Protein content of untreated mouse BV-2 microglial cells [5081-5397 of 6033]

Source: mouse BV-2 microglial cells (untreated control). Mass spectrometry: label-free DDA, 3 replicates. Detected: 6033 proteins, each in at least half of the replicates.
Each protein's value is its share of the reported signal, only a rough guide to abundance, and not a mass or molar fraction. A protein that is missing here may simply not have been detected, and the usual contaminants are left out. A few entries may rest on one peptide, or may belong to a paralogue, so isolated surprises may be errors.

Rassf1: 13 ppm; Phc2: 13 ppm; Themis2: 13 ppm; UPF0235 protein C15orf40 homolog (Q9CRC3): 13 ppm; Pip4p1: 13 ppm; Dcun1d1: 13 ppm; Bclaf3: 13 ppm; Ttpal: 13 ppm; Gpn3: 13 ppm; Ifi211: 13 ppm; Spc25: 13 ppm.
B4galt5: 13 ppm; Rgs14: 13 ppm; Arhgap9: 13 ppm; Erc1: 13 ppm; Tkfc: 13 ppm; Cep170: 13 ppm; Mvb12a: 13 ppm; Pfdn5: 13 ppm; Abcd1: 13 ppm; Derl2: 13 ppm; Lats1: 13 ppm.
Man1c1: 12 ppm; Ttc5: 12 ppm; Mrpl52: 12 ppm; Rabep2: 12 ppm; Bloc1s5: 12 ppm; Taf6: 12 ppm; Nxn: 12 ppm; Bbx: 12 ppm; Grpel2: 12 ppm; Cyp4v2: 12 ppm; Cntrl: 12 ppm.
Slfn2: 12 ppm; Nectin1: 12 ppm; Setx: 12 ppm; Brap: 12 ppm; Sphk2: 12 ppm; Malsu1: 12 ppm; Snip1: 12 ppm; Katna1: 12 ppm; Plekhf2: 12 ppm; Coro2a: 12 ppm; Adap1: 12 ppm.
Camkk2: 12 ppm; Stau2: 12 ppm; Brd8: 12 ppm; Mcm3ap: 12 ppm; Atp6v1b1: 12 ppm; Csf1r: 12 ppm; Malt1: 12 ppm; Zfp280d: 12 ppm; Mapkapk3: 12 ppm; Zbtb18: 12 ppm; Ccdc85c: 12 ppm.
Rabgap1: 12 ppm; Appl2: 12 ppm; Rab5if: 12 ppm; Uxt: 12 ppm; Hmg20b: 12 ppm; Hgsnat: 12 ppm; Wdr83: 12 ppm; Tfap4: 12 ppm; Telo2: 12 ppm; Ciao3: 12 ppm; 2900026A02Rik: 12 ppm.
Zc3h3: 12 ppm; Kiaa2013: 12 ppm; Rxrb: 12 ppm; Scap: 12 ppm; Parp2: 12 ppm; Ptpn12: 12 ppm; Birc5: 12 ppm; Pex13: 12 ppm; Tmem263: 12 ppm; Pgm3: 12 ppm; Rnf31: 12 ppm.
Ncor1: 12 ppm; Htt: 12 ppm; Ints6: 12 ppm; Usp46: 12 ppm; Tnrc6a: 12 ppm; Wtap: 12 ppm; Cog5: 12 ppm; Ifi203: 12 ppm; Agpat1: 12 ppm; Bckdhb: 12 ppm; Cebpe: 12 ppm.
Pias1: 12 ppm; Sgsh: 12 ppm; Rabgef1: 12 ppm; Cdk13: 12 ppm; Abi3: 12 ppm; Anapc5: 12 ppm; Tyw1: 12 ppm; Pex5: 12 ppm; Ldhd: 12 ppm; Smarcad1: 12 ppm; Terf2ip: 12 ppm.
Metap1d: 12 ppm; Fra10ac1: 12 ppm; Chtf18: 12 ppm; Lamc1: 12 ppm; R3hdm2: 12 ppm; Kifap3: 12 ppm; Arih2: 12 ppm; Phactr4: 12 ppm; Haus3: 12 ppm; Uncharacterized protein C15orf39 homolog (Q3TEI4): 12 ppm; Ints10: 12 ppm.
Rnf25: 12 ppm; Miga2: 12 ppm; Spen: 12 ppm; Rasa3: 12 ppm; Polr3e: 12 ppm; Map3k6: 12 ppm; Fahd1: 12 ppm; H2ac4/H2ac6/H2ac7/…: 12 ppm; Recql4: 12 ppm; Ints2: 12 ppm; Clspn: 12 ppm.
Agpat3: 12 ppm; Pdpk1: 12 ppm; Tyw5: 12 ppm; Fgd4: 12 ppm; Cr1l: 12 ppm; Atf2: 12 ppm; Arhgap5: 12 ppm; Uck1: 12 ppm; Cog1: 12 ppm; Dennd4c: 12 ppm; Lrba: 12 ppm.
Mycbp2: 12 ppm; Scrn2: 12 ppm; Gnptg: 12 ppm; Nav2: 12 ppm; Dusp12: 12 ppm; Luzp1: 12 ppm; Bcas3: 12 ppm; Mto1: 12 ppm; Setd6: 11 ppm; Ptk2: 11 ppm; Tia1: 11 ppm.
Ddx28: 11 ppm; Cdca5: 11 ppm; Rpap1: 11 ppm; Dhx58: 11 ppm; Mgme1: 11 ppm; Rsrc1: 11 ppm; Scaf1: 11 ppm; Runx3: 11 ppm; Dus2: 11 ppm; Sgo1: 11 ppm; Bad: 11 ppm.
Ap1g2: 11 ppm; Mtg2: 11 ppm; Smg5: 11 ppm; Dhx35: 11 ppm; Mindy3: 11 ppm; Lacc1: 11 ppm; Trim56: 11 ppm; Rpp14: 11 ppm; Ppp1r12c: 11 ppm; Mettl5: 11 ppm; Ints8: 11 ppm.
Fam20c: 11 ppm; Ube2j1: 11 ppm; Btrc: 11 ppm; Scfd2: 11 ppm; Gcfc2: 11 ppm; Gtse1: 11 ppm; Kntc1: 11 ppm; Sirt7: 11 ppm; Prkar2b: 11 ppm; Mtmr1: 11 ppm; E2f4: 11 ppm.
Synrg: 11 ppm; Paat: 11 ppm; Snx24: 11 ppm; Slc25a32: 11 ppm; Ercc2: 11 ppm; Tsc1: 11 ppm; Rfk: 11 ppm; Dusp22: 11 ppm; Zscan26: 11 ppm; Med23: 11 ppm; Mdp1: 11 ppm.
Kdm5c: 11 ppm; Fnip1: 11 ppm; Pxk: 11 ppm; Septin10: 11 ppm; P3h1: 11 ppm; Mink1: 11 ppm; Plcb2: 11 ppm; Eml3: 11 ppm; Hsd17b8: 11 ppm; Znf385a: 11 ppm; Nme3: 11 ppm.
Atf3: 11 ppm; Guf1: 11 ppm; Fhip2a: 11 ppm; Uqcr11: 11 ppm; Pus3: 11 ppm; Poglut3: 11 ppm; Ube4a: 11 ppm; Polr3d: 11 ppm; Plekhm1: 11 ppm; Vrk3: 11 ppm; Nuf2: 11 ppm.
Cox10: 11 ppm; Lrch1: 11 ppm; Uvrag: 11 ppm; Gpbp1: 11 ppm; Parp10: 11 ppm; Gid8: 11 ppm; Arhgap27: 11 ppm; Ppp1r21: 11 ppm; Tbp: 11 ppm; Gfap: 11 ppm; Mecp2: 11 ppm.
Bloc1s3: 11 ppm; Rsbn1l: 11 ppm; Fbxo28: 11 ppm; Baz2a: 11 ppm; Itm2b: 11 ppm; Slc30a6: 11 ppm; Rce1: 11 ppm; Hemk2: 11 ppm; Ei24: 11 ppm; Golim4: 11 ppm; Usp32: 11 ppm.
Irf2: 11 ppm; Ptpn7: 11 ppm; Slc35c1: 11 ppm; Slc9a6: 11 ppm; Nfkbib: 11 ppm; Uncharacterized protein (A0A2I3BQ53): 11 ppm; Gtpbp3: 11 ppm; Notch2: 11 ppm; Tmem19: 11 ppm; Ppm1h: 11 ppm; Fars2: 11 ppm.
Aggf1: 11 ppm; Ankrd52: 11 ppm; Kdm2b: 11 ppm; Asxl2: 11 ppm; Plxnd1: 11 ppm; Chmp7: 11 ppm; Cmbl: 11 ppm; Med30: 11 ppm; Dus1l: 11 ppm; Nudt16: 11 ppm; Hoxb1: 11 ppm.
Arhgap22: 11 ppm; Irak4: 10 ppm; Reps1: 10 ppm; Afg1l: 10 ppm; Gucy2e: 10 ppm; Micall2: 10 ppm; Fbxl3: 10 ppm; Rnf185: 10 ppm; Setd1a: 10 ppm; Cyth1: 10 ppm; Wdr62: 10 ppm.
Oxsm: 10 ppm; Taf1c: 10 ppm; Tgoln1/Tgoln2: 10 ppm; Wrap53: 10 ppm; Daxx: 10 ppm; Ttc39b: 10 ppm; Sil1: 10 ppm; Coq7: 10 ppm; Calhm2: 10 ppm; Tab3: 10 ppm; Phlpp1: 10 ppm.
Rbl1: 10 ppm; Srcap: 10 ppm; Ccl4: 10 ppm; Atp11c: 10 ppm; Snx15: 10 ppm; UPF0415 protein C7orf25 homolog (Q91WD4): 10 ppm; Trpc4ap: 10 ppm; Dgat1: 10 ppm; Calcoco1: 10 ppm; Tjap1: 10 ppm; Pign: 10 ppm.
Stx16: 10 ppm; Leng8: 10 ppm; Tgfb1: 10 ppm; Ccnl2: 10 ppm; Aff4: 10 ppm; Arl2bp: 10 ppm; Phykpl: 10 ppm; Cd81: 10 ppm; Eogt: 10 ppm; Cerk: 10 ppm; Arl6: 10 ppm.
Uevld: 10 ppm; Med12: 10 ppm; Ddx19b: 10 ppm; Uncharacterized protein CXorf38 homolog (Q8C5K5): 10 ppm; Pggt1b: 10 ppm; P2rx7: 10 ppm; Cdca2: 10 ppm; Cog3: 10 ppm; Tab1: 10 ppm; Rmi2: 10 ppm; Wdr41: 10 ppm.
Mib2: 9.9 ppm; Senp5: 9.9 ppm; Mul1: 9.9 ppm; Hira: 9.9 ppm; Ccnc: 9.9 ppm; Usf1: 9.9 ppm; Cbx2: 9.9 ppm; Filip1l: 9.9 ppm; Pms1: 9.9 ppm.